# ATP6V1C1 (V-type proton ATPase subunit C 1) in Bos taurus

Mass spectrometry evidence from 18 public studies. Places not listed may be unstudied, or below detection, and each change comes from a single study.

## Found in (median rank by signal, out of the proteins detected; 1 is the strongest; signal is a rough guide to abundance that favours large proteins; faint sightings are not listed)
• arcuate nucleus — no. 580 of 4300 (1 study)
• MDBK cells — no. 540 of 3100 (1 study)
• cerebral cortex — no. 360 of 1200 (1 study)
• MDBK cells (Bos taurus with Caprine alphaherpesvirus 1) — no. 590 of 3100 (1 study)
• myoblasts — no. 730 of 4800 (1 study)
• embryo — no. 520 of 1700 (1 study)
• granulosa cells — no. 1000 of 4100 (1 study)
• kidney — no. 1200 of 5200 (1 study)
• blastocyst — no. 780 of 2200 (2 studies, 560 to 1000)
• soft palate epithelial cells (Bos taurus with Foot-and-mouth disease virus) — no. 840 of 2400 (1 study)
• oocytes — no. 500 of 840 (1 study)
• 4-6 cell embryo — no. 800 of 1600 (1 study)
• anterior pituitary — no. 1300 of 3800 (1 study)
• sperm — no. 1000 of 2500 (1 study)
• cumulus cells — no. 1000 of 2100 (1 study)
• peripheral blood lymphocytes — no. 970 of 1900 (1 study)
• 8-12 cell embryo — no. 900 of 1600 (1 study)
• submandibular gland — no. 1300 of 3100 (1 study)
• testis — no. 2900 of 4400 (1 study)

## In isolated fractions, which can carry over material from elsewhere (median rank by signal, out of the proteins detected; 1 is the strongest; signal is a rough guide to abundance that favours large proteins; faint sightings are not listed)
• rod outer segments, membranes — no. 310 of 2900 (1 study)